## Proteins co-purifying with FLAG-tagged Jlp2 from Saccharomyces cerevisiae, compared with an HA-tagged Jlp2 control (rows 1–347 of 695)

Jlp2 is a little-characterized protein of baker's yeast. To find its binding partners, a FLAG-tagged version was pulled down from yeast lysate with an anti-FLAG antibody. A strain carrying HA-tagged Jlp2 went through the same anti-FLAG procedure as the control, so proteins that stick to the beads or antibody appear on both sides. Enrichment over this control points to proteins that associate with Jlp2.

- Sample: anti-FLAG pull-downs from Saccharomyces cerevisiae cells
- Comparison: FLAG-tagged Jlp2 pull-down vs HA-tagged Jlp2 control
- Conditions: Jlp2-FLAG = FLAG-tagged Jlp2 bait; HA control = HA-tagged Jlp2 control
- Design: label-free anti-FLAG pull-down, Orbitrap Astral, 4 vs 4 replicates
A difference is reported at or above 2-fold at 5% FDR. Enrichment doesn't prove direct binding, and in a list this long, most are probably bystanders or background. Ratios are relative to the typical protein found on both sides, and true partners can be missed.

Of 3456 proteins tested, 695 were enriched.

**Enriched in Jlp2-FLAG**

| Gene name | Name | Fold | Consistent replicates |
| --- | --- | --- | --- |
| PRO1 | Glutamate 5-kinase | 230× | 4/4 |
| POP4 | RNases MRP/P 32.9 kDa subunit | 120× | 4/4 |
| RML2 | Large ribosomal subunit protein uL2m | 110× | 4/4 |
| POP1 | Ribonucleases P/MRP protein subunit POP1 | 91× | 4/4 |
| RNY1 | Ribonuclease T2-like | 72× | 4/4 |
| GEP3 | Genetic interactor of prohibitins 3, mitochondrial | 59× | 4/4 |
| AEP1 | ATPase expression protein 1, mitochondrial | 59× | 4/4 |
| RNH201 | Ribonuclease H2 subunit A | 50× | 4/4 |
| RPP1B | Large ribosomal subunit protein P1B | 50× | 4/4 |
| DSS1 | Exoribonuclease II, mitochondrial | 46× | 4/4 |
| KKQ8 | Probable serine/threonine-protein kinase KKQ8 | 43× | 4/4 |
| RPP1A | Large ribosomal subunit protein P1A | 41× | 4/4 |
| MRPL16 | Large ribosomal subunit protein uL16m | 41× | 4/4 |
| MRPL49 | Large ribosomal subunit protein bL21m | 40× | 4/4 |
| PRP9 | Pre-mRNA-splicing factor PRP9 | 39× | 4/4 |
| RPP2A | Large ribosomal subunit protein P2A | 38× | 4/4 |
| MRPS12 | Small ribosomal subunit protein uS12m | 37× | 4/4 |
| MRPL32 | Large ribosomal subunit protein bL32m | 37× | 4/4 |
| RPP1 | Ribonuclease P/MRP protein subunit RPP1 | 28× | 4/4 |
| MRPL10 | Large ribosomal subunit protein uL15m | 28× | 4/4 |
| THS1 | Threonine--tRNA ligase, cytoplasmic | 28× | 4/4 |
| MRPL44 | Large ribosomal subunit protein mL53 | 28× | 4/4 |
| LSM8 | LSM2-LSM8 complex subunit LSM8 | 27× | 4/4 |
| LEA1 | U2 small nuclear ribonucleoprotein A' | 26× | 4/4 |
| MUD1 | U1 small nuclear ribonucleoprotein A | 26× | 4/4 |
| Jlp2-FLAG |  | 26× | 4/4 |
| POP7 | Ribonucleases P/MRP protein subunit POP7 | 25× | 4/4 |
| MRPL27 | Large ribosomal subunit protein mL41 | 25× | 4/4 |
| MRPL24 | Large ribosomal subunit protein bL28m | 24× | 4/4 |
| NMA111 | Pro-apoptotic serine protease NMA111 | 24× | 4/4 |
| MRPL51 | Large ribosomal subunit protein mL43 | 24× | 4/4 |
| AEP2 | ATPase expression protein 2, mitochondrial | 24× | 4/4 |
| RPP2B | Large ribosomal subunit protein P2B | 23× | 4/4 |
| VHS3 | Phosphopantothenoylcysteine decarboxylase subunit VHS3 | 23× | 4/4 |
| RPS26A | Small ribosomal subunit protein eS26A | 22× | 4/4 |
| MRPL20 | Large ribosomal subunit protein mL58 | 22× | 4/4 |
| EDC1 | Enhancer of mRNA-decapping protein 1 | 21× | 4/4 |
| LSM3 | LSM complex subunit LSM3 | 21× | 4/4 |
| MAM33 | Mitochondrial acidic protein MAM33 | 20× | 4/4 |
| MRPL38 | Large ribosomal subunit protein uL14m | 20× | 4/4 |
| IMG1 | Large ribosomal subunit protein bL19m | 20× | 4/4 |
| LSM6 | LSM complex subunit LSM6 | 19× | 4/4 |
| MRPL39 | Large ribosomal subunit protein bL33m | 19× | 4/4 |
| SRP21 | Signal recognition particle subunit SRP21 | 19× | 4/4 |
| YIL055C | Uncharacterized protein YIL055C | 19× | 4/4 |
| MRPL40 | Large ribosomal subunit protein uL24m | 19× | 4/4 |
| HCR1 | Eukaryotic translation initiation factor 3 subunit J | 19× | 4/4 |
| MRPS35 | Small ribosomal subunit protein mS45 | 19× | 4/4 |
| VAR1 | Small ribosomal subunit protein uS3m | 18× | 4/4 |
| MRPL25 | Large ribosomal subunit protein mL59 | 18× | 4/4 |
| MRPL28 | Large ribosomal subunit protein mL40 | 17× | 4/4 |
| MRP7 | Large ribosomal subunit protein bL27m | 17× | 4/4 |
| ATP25 | ATPase synthesis protein 25, mitochondrial | 17× | 4/4 |
| SRP72 | Signal recognition particle subunit SRP72 | 17× | 4/4 |
| HEM1 | 5-aminolevulinate synthase, mitochondrial | 17× | 4/4 |
| MRPL50 | Large ribosomal subunit protein bL9m | 17× | 4/4 |
| HOT1 | High-osmolarity-induced transcription protein 1 | 16× | 4/4 |
| PET123 | Small ribosomal subunit protein mS26 | 16× | 4/4 |
| TMA64 | Translation machinery-associated protein 64 | 16× | 4/4 |
| MRPS5 | Small ribosomal subunit protein uS5m | 16× | 4/4 |
| DRN1 | CWF19-like protein DRN1 | 16× | 4/4 |
| TMA20 | Translation machinery-associated protein 20 | 16× | 4/4 |
| MRX1 | MIOREX complex component 1 | 16× | 4/4 |
| MRP20 | Large ribosomal subunit protein uL23m | 16× | 4/4 |
| MRPL35 | Large ribosomal subunit protein mL38 | 15× | 4/4 |
| POP5 | Ribonuclease P/MRP protein subunit POP5 | 15× | 4/4 |
| TRF5 | Poly(A) RNA polymerase protein 1 | 15× | 4/4 |
| RSM18 | Small ribosomal subunit protein bS18m | 15× | 4/4 |
| MRPL6 | Large ribosomal subunit protein uL6m | 15× | 4/4 |
| TSR3 | 18S rRNA aminocarboxypropyltransferase | 15× | 4/4 |
| HFA1 | Acetyl-CoA carboxylase, mitochondrial | 14× | 4/4 |
| POP6 | Ribonucleases P/MRP protein subunit POP6 | 14× | 4/4 |
| RSM22 | Ribosome assembly protein RSM22, mitochondrial | 14× | 4/4 |
| MRPS9 | Small ribosomal subunit protein uS9m | 14× | 4/4 |
| RPS0B | Small ribosomal subunit protein uS2B | 14× | 4/4 |
| RPS8B/RPS8A | Small ribosomal subunit protein eS8B | 14× | 4/4 |
| GFD2 | Good for full DBP5 activity protein 2 | 13× | 4/4 |
| SMB1 | Small nuclear ribonucleoprotein-associated protein B | 13× | 4/4 |
| TRL1 | tRNA ligase | 13× | 4/4 |
| ATG34 | Autophagy-related protein 34 | 13× | 4/4 |
| YDR514C | Uncharacterized protein YDR514C | 13× | 4/4 |
| RTC3 | Restriction of telomere capping protein 3 | 13× | 4/4 |
| MRPS28 | Small ribosomal subunit protein uS15m | 13× | 4/4 |
| MRPL1 | Large ribosomal subunit protein uL1m | 13× | 4/4 |
| MRPS17 | Small ribosomal subunit protein uS17m | 13× | 4/4 |
| MRPL4 | Large ribosomal subunit protein uL29m | 13× | 4/4 |
| MRPL23 | Large ribosomal subunit protein uL13m | 13× | 4/4 |
| RTC6 | Large ribosomal subunit protein bL36m | 13× | 4/4 |
| CBP2 | Cytochrome B pre-mRNA-processing protein 2 | 13× | 4/4 |
| RPS23B/RPS23A | Small ribosomal subunit protein uS12B | 12× | 4/4 |
| THG1 | tRNA(His) guanylyltransferase | 12× | 4/4 |
| STO1 | Nuclear cap-binding protein complex subunit 1 | 12× | 4/4 |
| RPL28 | Large ribosomal subunit protein uL15 | 12× | 4/4 |
| MRPS16 | Small ribosomal subunit protein bS16m | 12× | 4/4 |
| SRP68 | Signal recognition particle subunit SRP68 | 12× | 4/4 |
| MRPL3 | Large ribosomal subunit protein mL44 | 12× | 4/4 |
| MRPL22 | Large ribosomal subunit protein uL22m | 12× | 4/4 |
| MRPS18 | Small ribosomal subunit protein uS11m | 12× | 4/4 |
| TAT2 | Tryptophan permease | 12× | 4/4 |
| MRPL17 | Large ribosomal subunit protein mL46 | 12× | 4/4 |
| RPS21B | Small ribosomal subunit protein eS21B | 11× | 4/4 |
| SQS1 | Protein SQS1 | 11× | 4/4 |
| PUS7 | Multisubstrate pseudouridine synthase 7 | 11× | 4/4 |
| TMA22 | Translation machinery-associated protein 22 | 11× | 4/4 |
| RSM7 | Small ribosomal subunit protein uS7m | 11× | 4/4 |
| LSO2 | Protein LSO2 | 11× | 4/4 |
| GAR1 | H/ACA ribonucleoprotein complex subunit GAR1 | 11× | 4/4 |
| BER1 | SRR1-like protein BER1 | 11× | 4/4 |
| MRPL15 | Large ribosomal subunit protein mL57 | 11× | 4/4 |
| MRPL7 | Large ribosomal subunit protein uL5m | 11× | 4/4 |
| MRP8 | Uncharacterized protein MRP8 | 11× | 4/4 |
| PRP42 | U1 small nuclear ribonucleoprotein component PRP42 | 11× | 4/4 |
| PKP2 | [Pyruvate dehydrogenase (acetyl-transferring)] kinase 2, mitochondrial | 11× | 4/4 |
| MRP2 | Small ribosomal subunit protein uS14m | 11× | 4/4 |
| RSM27 | Small ribosomal subunit protein mS33 | 11× | 4/4 |
| MRP21 | Small ribosomal subunit protein bS21m | 11× | 4/4 |
| DBP2 | ATP-dependent RNA helicase DBP2 | 10× | 4/4 |
| MHR1 | Large ribosomal subunit protein mL67 | 10× | 4/4 |
| MRP13 | Small ribosomal subunit protein mS27 | 10× | 4/4 |
| MRP17 | Small ribosomal subunit protein bS6m | 10× | 4/4 |
| PRP40 | Pre-mRNA-processing protein PRP40 | 10× | 4/4 |
| AIR1 | Protein AIR1 | 10× | 4/4 |
| MRPL37 | Large ribosomal subunit protein mL54 | 10× | 4/4 |
| RPS1B | Small ribosomal subunit protein eS1B | 10× | 4/4 |
| YHC1 | U1 small nuclear ribonucleoprotein C | 9.9× | 4/4 |
| MRPL11 | Large ribosomal subunit protein uL10m | 9.9× | 4/4 |
| RPL18B/RPL18A | Large ribosomal subunit protein eL18B | 9.8× | 4/4 |
| TOP3 | DNA topoisomerase 3 | 9.7× | 4/4 |
| PET127 | Putative mitochondrial translation system component PET127 | 9.7× | 4/4 |
| NAM9 | Small ribosomal subunit protein uS4m | 9.7× | 4/4 |
| RPS12 | Small ribosomal subunit protein eS12 | 9.5× | 4/4 |
| RSM28 | Small ribosomal subunit protein mS46 | 9.5× | 4/4 |
| MRPL13 | Large ribosomal subunit protein mL50 | 9.5× | 4/4 |
| RPS30B/RPS30A | Small ribosomal subunit protein eS30B | 9.5× | 4/4 |
| LHP1 | La protein homolog | 9.4× | 4/4 |
| SUV3 | ATP-dependent RNA helicase SUV3, mitochondrial | 9.2× | 4/4 |
| OTU2 | OTU domain-containing protein 2 | 9.1× | 4/4 |
| RSM23 | Small ribosomal subunit protein mS29 | 9× | 4/4 |
| RAI1 | Decapping nuclease RAI1 | 9× | 4/4 |
| RSM26 | Small ribosomal subunit protein mS42 | 8.9× | 4/4 |
| RPL15B | Large ribosomal subunit protein eL15B | 8.8× | 4/4 |
| SMX3 | Small nuclear ribonucleoprotein F | 8.8× | 4/4 |
| UPF3 | Nonsense-mediated mRNA decay protein 3 | 8.7× | 4/4 |
| SMC5 | Structural maintenance of chromosomes protein 5 | 8.7× | 4/4 |
| RPS1A | Small ribosomal subunit protein eS1A | 8.7× | 4/4 |
| RPL37B | Large ribosomal subunit protein eL37B | 8.6× | 4/4 |
| CBC2 | Nuclear cap-binding protein subunit 2 | 8.6× | 4/4 |
| DBR1 | Lariat debranching enzyme | 8.6× | 4/4 |
| NAB2 | Nuclear polyadenylated RNA-binding protein NAB2 | 8.6× | 4/4 |
| LSM2 | LSM complex subunit LSM2 | 8.6× | 4/4 |
| RAT1 | 5'-3' exoribonuclease 2 | 8.5× | 4/4 |
| RPS2 | Small ribosomal subunit protein uS5 | 8.5× | 4/4 |
| URN1 | Pre-mRNA-splicing factor URN1 | 8.4× | 4/4 |
| EHD3 | Small ribosomal subunit protein mS47 | 8.4× | 4/4 |
| GCD14 | tRNA (adenine(58)-N(1))-methyltransferase catalytic subunit TRM61 | 8.3× | 4/4 |
| CBS2 | Cytochrome B translational activator CBS2 | 8.2× | 4/4 |
| RLI1 | Translation initiation factor RLI1 | 8.2× | 4/4 |
| SSN3 | Meiotic mRNA stability protein kinase SSN3 | 8.2× | 4/4 |
| GCD10 | tRNA (adenine(58)-N(1))-methyltransferase non-catalytic subunit TRM6 | 8.1× | 4/4 |
| PSD2 | Phosphatidylserine decarboxylase proenzyme 2 | 8× | 4/4 |
| NOG2 | Nucleolar GTP-binding protein 2 | 7.9× | 4/4 |
| PRP3 | U4/U6 small nuclear ribonucleoprotein PRP3 | 7.9× | 4/4 |
| SMD3 | Small nuclear ribonucleoprotein Sm D3 | 7.8× | 4/4 |
| UFO1 | Ubiquitin ligase complex F-box protein UFO1 | 7.6× | 4/4 |
| CCM1 | Mitochondrial 15S rRNA processing factor CCM1 | 7.6× | 4/4 |
| SNP1 | U1 small nuclear ribonucleoprotein 70 kDa homolog | 7.6× | 4/4 |
| MRPL36 | Large ribosomal subunit protein bL31m | 7.6× | 4/4 |
| JIP4 | Uncharacterized protein JIP4 | 7.6× | 4/4 |
| RMD9 | RNA-binding protein RMD9, mitochondrial | 7.6× | 4/4 |
| CBF5 | H/ACA ribonucleoprotein complex subunit CBF5 | 7.5× | 4/4 |
| UTP23 | rRNA-processing protein UTP23 | 7.5× | 4/4 |
| YML6 | Large ribosomal subunit protein uL4m | 7.4× | 4/4 |
| ISM1 | Isoleucine--tRNA ligase, mitochondrial | 7.4× | 4/4 |
| NCL1 | Multisite-specific tRNA:(cytosine-C(5))-methyltransferase | 7.3× | 4/4 |
| EFB1 | Elongation factor 1-beta | 7.3× | 4/4 |
| RPL37A | Large ribosomal subunit protein eL37A | 7.3× | 4/4 |
| SMD1 | Small nuclear ribonucleoprotein Sm D1 | 7.1× | 4/4 |
| PAB1 | Polyadenylate-binding protein, cytoplasmic and nuclear | 7.1× | 4/4 |
| MRPL9 | Large ribosomal subunit protein uL3m | 7× | 4/4 |
| DRS1 | ATP-dependent RNA helicase DRS1 | 7× | 4/4 |
| STF2 | ATPase-stabilizing factor 15 kDa protein | 7× | 4/4 |
| NOB1 | 20S-pre-rRNA D-site endonuclease NOB1 | 6.9× | 4/4 |
| SBP1 | Single-stranded nucleic acid-binding protein | 6.9× | 4/4 |
| SSD1 | Protein SSD1 | 6.9× | 4/4 |
| PRP39 | Pre-mRNA-processing factor 39 | 6.9× | 4/4 |
| MRPS8 | Small ribosomal subunit protein uS8m | 6.9× | 4/4 |
| RPS6B/RPS6A | Small ribosomal subunit protein eS6B | 6.9× | 4/4 |
| PUS1 | tRNA pseudouridine synthase 1 | 6.9× | 4/4 |
| EFG1 | rRNA-processing protein EFG1 | 6.8× | 4/4 |
| DEG1 | tRNA pseudouridine(38/39) synthase | 6.8× | 4/4 |
| RPL34A/RPL34B | Large ribosomal subunit protein eL34A | 6.8× | 4/4 |
| RRP14 | Ribosomal RNA-processing protein 14 | 6.8× | 4/4 |
| MRPL33 | Large ribosomal subunit protein uL30m | 6.8× | 4/4 |
| MRP1 | Small ribosomal subunit protein mS43 | 6.7× | 4/4 |
| HRB1 | Serine/arginine (SR)-type shuttling mRNA binding protein HRB1 | 6.7× | 4/4 |
| PUS4 | tRNA pseudouridine synthase 4 | 6.7× | 4/4 |
| RAD26 | DNA repair and recombination protein RAD26 | 6.6× | 4/4 |
| RPL36A | Large ribosomal subunit protein eL36A | 6.6× | 4/4 |
| RPS3 | Small ribosomal subunit protein uS3 | 6.5× | 4/4 |
| SWS2 | Small ribosomal subunit protein uS13m | 6.5× | 4/4 |
| YGR250C | Uncharacterized RNA-binding protein YGR250C | 6.5× | 4/4 |
| MSS116 | ATP-dependent RNA helicase MSS116, mitochondrial | 6.5× | 4/4 |
| EFT1 | Elongation factor 2 | 6.5× | 4/4 |
| RPL15A | Large ribosomal subunit protein eL15A | 6.5× | 4/4 |
| MRM1 | rRNA methyltransferase 1, mitochondrial | 6.5× | 4/4 |
| MRP49 | Large ribosomal subunit protein mL61 | 6.4× | 4/4 |
| TAF10 | SAGA complex/transcription factor TFIID complex subunit TAF10 | 6.4× | 4/4 |
| GBP2 | Serine/arginine (SR)-type shuttling mRNA binding protein GBP2 | 6.3× | 4/4 |
| SMD2 | Small nuclear ribonucleoprotein Sm D2 | 6.3× | 4/4 |
| RPS13 | Small ribosomal subunit protein uS15 | 6.2× | 4/4 |
| RPS9B | Small ribosomal subunit protein uS4B | 6.2× | 4/4 |
| DUS3 | tRNA-dihydrouridine(47) synthase [NAD(P)(+)] | 6.2× | 4/4 |
| RPS7A | Small ribosomal subunit protein eS7A | 6.2× | 4/4 |
| AIR2 | Protein AIR2 | 6.1× | 4/4 |
| TAN1 | tRNA acetyltransferase TAN1 | 6.1× | 4/4 |
| SNU56 | 56 kDa U1 small nuclear ribonucleoprotein component | 6.1× | 4/4 |
| USB1 | U6 snRNA phosphodiesterase 1 | 6.1× | 4/4 |
| RPS24B/RPS24A | Small ribosomal subunit protein eS24B | 6.1× | 4/4 |
| POP3 | Ribonucleases P/MRP protein subunit POP3 | 6.1× | 4/4 |
| RPS7B | Small ribosomal subunit protein eS7B | 6.1× | 4/4 |
| CUS1 | Cold sensitive U2 snRNA suppressor 1 | 6× | 4/4 |
| XRN1 | 5'-3' exoribonuclease 1 | 6× | 4/4 |
| RPS28A/RPS28B | Small ribosomal subunit protein eS28A | 6× | 4/4 |
| EAF1 | Chromatin modification-related protein EAF1 | 6× | 4/4 |
| STM1 | Suppressor protein STM1 | 5.9× | 4/4 |
| JEM1 | DnaJ-like chaperone JEM1 | 5.9× | 4/4 |
| RPL36B | Large ribosomal subunit protein eL36B | 5.9× | 4/4 |
| GND1 | 6-phosphogluconate dehydrogenase, decarboxylating 1 | 5.9× | 4/4 |
| RPL32 | Large ribosomal subunit protein eL32 | 5.9× | 4/4 |
| SEC28 | Coatomer subunit epsilon | 5.8× | 4/4 |
| RPS17B/RPS17A | Small ribosomal subunit protein eS17B | 5.8× | 4/4 |
| MUD2 | Splicing factor MUD2 | 5.8× | 4/4 |
| RSM10 | Small ribosomal subunit protein uS10m | 5.7× | 4/4 |
| SNM1 | Ribonuclease MRP protein subunit SNM1 | 5.7× | 4/4 |
| JJJ1 | J protein JJJ1 | 5.7× | 4/4 |
| NAR1 | Cytosolic Fe-S cluster assembly factor NAR1 | 5.7× | 4/4 |
| PAP2 | Poly(A) RNA polymerase protein 2 | 5.7× | 4/4 |
| HIR2 | Protein HIR2 | 5.7× | 4/4 |
| RPS15 | Small ribosomal subunit protein uS19 | 5.6× | 4/4 |
| RPS9A | Small ribosomal subunit protein uS4A | 5.6× | 4/4 |
| RPS10A | Small ribosomal subunit protein eS10A | 5.6× | 4/4 |
| PRP4 | U4/U6 small nuclear ribonucleoprotein PRP4 | 5.6× | 4/4 |
| NAM2 | Leucine--tRNA ligase, mitochondrial | 5.5× | 4/4 |
| CBP1 | Cytochrome B pre-mRNA-processing protein 1 | 5.5× | 4/4 |
| LUC7 | Protein LUC7 | 5.5× | 4/4 |
| RPF2 | Ribosome biogenesis protein RPF2 | 5.5× | 4/4 |
| MTG1 | Mitochondrial GTPase 1 | 5.4× | 4/4 |
| ZUO1 | Zuotin | 5.4× | 4/4 |
| HBS1 | Elongation factor 1 alpha-like protein | 5.4× | 4/4 |
| UBP1 | Ubiquitin carboxyl-terminal hydrolase 1 | 5.3× | 4/4 |
| YRA1 | RNA annealing protein YRA1 | 5.3× | 4/4 |
| HSH49 | Protein HSH49 | 5.3× | 4/4 |
| ACH1 | Acetyl-CoA hydrolase | 5.3× | 4/4 |
| NOP4 | Nucleolar protein 4 | 5.2× | 4/4 |
| TRE2 | Putative zinc metalloprotease TRE2 | 5.2× | 4/4 |
| BUD23 | 18S rRNA (guanine(1575)-N(7))-methyltransferase | 5.2× | 4/4 |
| ASC1 | Small ribosomal subunit protein RACK1 | 5.2× | 4/4 |
| PRP21 | Pre-mRNA-splicing factor PRP21 | 5.2× | 4/4 |
| YMR265C | Uncharacterized protein YMR265C | 5.2× | 4/4 |
| RPL8B | Large ribosomal subunit protein eL8B | 5.2× | 4/4 |
| RPL33A | Large ribosomal subunit protein eL33A | 5.1× | 4/4 |
| RNH70 | RNA exonuclease 1 | 5.1× | 4/4 |
| TGL2 | Triacylglycerol lipase 2 | 5.1× | 4/4 |
| MRPL8 | Large ribosomal subunit protein bL17m | 5× | 4/4 |
| FMT1 | Methionyl-tRNA formyltransferase, mitochondrial | 5× | 4/4 |
| SNU71 | U1 small nuclear ribonucleoprotein component SNU71 | 5× | 4/4 |
| LSM7 | LSM complex subunit LSM7 | 4.9× | 4/4 |
| TIF4632 | Eukaryotic initiation factor 4F subunit p130 | 4.9× | 4/4 |
| RPS11B/RPS11A | Small ribosomal subunit protein uS17B | 4.9× | 4/4 |
| MRP4 | Small ribosomal subunit protein uS2m | 4.9× | 4/4 |
| RPC19 | DNA-directed RNA polymerases I and III subunit RPAC2 | 4.9× | 4/4 |
| MRP51 | Small ribosomal subunit protein bS1m | 4.9× | 4/4 |
| RSE1 | Pre-mRNA-splicing factor RSE1 | 4.8× | 4/4 |
| TPP1 | Polynucleotide 3'-phosphatase | 4.8× | 4/4 |
| MSL1 | U2 small nuclear ribonucleoprotein B'' | 4.8× | 4/4 |
| BRR1 | Pre-mRNA-splicing factor BRR1 | 4.8× | 4/4 |
| NAT4 | N-alpha-acetyltransferase 40 | 4.8× | 4/4 |
| TMA108 | Protein TMA108 | 4.8× | 4/4 |
| VMS1 | tRNA endonuclease VMS1 | 4.8× | 4/4 |
| RPS14B | Small ribosomal subunit protein uS11B | 4.8× | 4/4 |
| RPL25 | Large ribosomal subunit protein uL23 | 4.7× | 4/4 |
| MRH4 | ATP-dependent RNA helicase MRH4, mitochondrial | 4.7× | 4/4 |
| RPS5 | Small ribosomal subunit protein uS7 | 4.7× | 4/4 |
| POP8 | Ribonucleases P/MRP protein subunit POP8 | 4.7× | 4/4 |
| TDP1 | Tyrosyl-DNA phosphodiesterase 1 | 4.7× | 4/4 |
| RPL22B | Large ribosomal subunit protein eL22B | 4.7× | 4/4 |
| SSZ1 | Ribosome-associated complex subunit SSZ1 | 4.7× | 4/4 |
| VPS30 | Vacuolar protein sorting-associated protein 30 | 4.6× | 4/4 |
| MRX5 | MIOREX complex component 5 | 4.6× | 4/4 |
| CTK1 | CTD kinase subunit alpha | 4.6× | 4/4 |
| PBP2 | PAB1-binding protein 2 | 4.6× | 4/4 |
| HSH155 | U2 snRNP component HSH155 | 4.6× | 4/4 |
| NOP12 | Nucleolar protein 12 | 4.6× | 4/4 |
| TEX1 | Protein TEX1 | 4.5× | 4/4 |
| MAE1 | NAD-dependent malic enzyme, mitochondrial | 4.5× | 4/4 |
| SEC65 | Signal recognition particle subunit SEC65 | 4.5× | 4/4 |
| TRM112 | Multifunctional methyltransferase subunit TRM112 | 4.5× | 4/4 |
| RPL21A | Large ribosomal subunit protein eL21A | 4.5× | 4/4 |
| HPR1 | THO complex subunit HPR1 | 4.5× | 4/4 |
| SGV1 | Serine/threonine-protein kinase BUR1 | 4.5× | 4/4 |
| RPS4B/RPS4A | Small ribosomal subunit protein eS4B | 4.4× | 4/4 |
| ACP1 | Acyl carrier protein, mitochondrial | 4.4× | 4/4 |
| RPL16B | Large ribosomal subunit protein uL13B | 4.4× | 4/4 |
| PUB1 | Nuclear and cytoplasmic polyadenylated RNA-binding protein PUB1 | 4.4× | 4/4 |
| SGN1 | RNA-binding protein SGN1 | 4.4× | 4/4 |
| HTD2 | Hydroxyacyl-thioester dehydratase type 2, mitochondrial | 4.4× | 4/4 |
| RPL5 | Large ribosomal subunit protein uL18 | 4.4× | 4/4 |
| EGD2 | Nascent polypeptide-associated complex subunit alpha | 4.4× | 4/4 |
| BUD20 | Bud site selection protein 20 | 4.4× | 4/4 |
| SPT2 | Protein SPT2 | 4.4× | 4/4 |
| POL2 | DNA polymerase epsilon catalytic subunit A | 4.3× | 4/4 |
| CTK2 | CTD kinase subunit beta | 4.3× | 4/4 |
| KRI1 | Protein KRI1 | 4.3× | 4/4 |
| TRM44 | tRNA (uracil-O(2)-)-methyltransferase | 4.2× | 4/4 |
| RPL13B/RPL13A | Large ribosomal subunit protein eL13B | 4.2× | 4/4 |
| RPL14A | Large ribosomal subunit protein eL14A | 4.2× | 4/4 |
| HHO1 | Histone H1 | 4.2× | 4/4 |
| SUI1 | Eukaryotic translation initiation factor eIF-1 | 4.2× | 4/4 |
| SLM5 | Asparagine--tRNA ligase, mitochondrial | 4.2× | 4/4 |
| SDO1 | Ribosome maturation protein SDO1 | 4.2× | 4/4 |

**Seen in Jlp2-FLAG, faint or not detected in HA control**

| Symbol | Name | Replicates detected |
| --- | --- | --- |
| ALK2 | Serine/threonine-protein kinase Haspin homolog ALK2 | 4/4 |
| EST2 | Telomerase reverse transcriptase | 4/4 |
| SBH2 | Protein transport protein SBH2 | 4/4 |
| LSM5 | LSM complex subunit LSM5 | 4/4 |
| STP2 | Transcription factor STP2 | 4/4 |
| YDR115W | Large ribosomal subunit protein bL34m | 4/4 |
| RDL2 | Thiosulfate sulfurtransferase RDL2, mitochondrial | 4/4 |
| SLD5 | DNA replication complex GINS protein SLD5 | 4/4 |
| ROM2 | RHO1 GDP-GTP exchange protein 2 | 4/4 |
| MSR1 | Arginine--tRNA ligase, mitochondrial | 4/4 |
| GND2 | 6-phosphogluconate dehydrogenase, decarboxylating 2 | 4/4 |
| CDC36 | General negative regulator of transcription subunit 2 | 4/4 |
| RIM4 | Meiotic activator RIM4 | 4/4 |
| STB5 | Protein STB5 | 4/4 |
| EXO5 | Exonuclease V, mitochondrial | 4/4 |
| SAS2 | Histone acetyltransferase SAS2 | 4/4 |
| AI1 | Putative COX1/OXI3 intron 1 protein | 4/4 |
| FOX2 | Peroxisomal hydratase-dehydrogenase-epimerase | 4/4 |
| PTH1 | Peptidyl-tRNA hydrolase | 4/4 |
| SDC1 | COMPASS component SDC1 | 4/4 |
| AI4 | Intron-encoded DNA endonuclease aI4 | 4/4 |
| OCA6 | Putative tyrosine-protein phosphatase OCA6 | 4/4 |
| NTR2 | Pre-mRNA-splicing factor NTR2 | 4/4 |
| MGR3 | Mitochondrial inner membrane i-AAA protease supercomplex subunit MGR3 | 4/4 |
| PSF3 | DNA replication complex GINS protein PSF3 | 4/4 |
| ESC8 | Protein ESC8 | 4/4 |
| GPI8 | GPI-anchor transamidase | 4/4 |

Many of the strongly enriched proteins bind RNA. They include several shared subunits of RNase P and RNase MRP (POP1, POP4, POP7, RPP1), mitochondrial ribosomal proteins, LSm proteins and U1/U2 snRNP components, so some may be bridged to the bait by RNA rather than bound directly. Bait and control came from different tagged strains, so a few differences could reflect the strains rather than binding to Jlp2.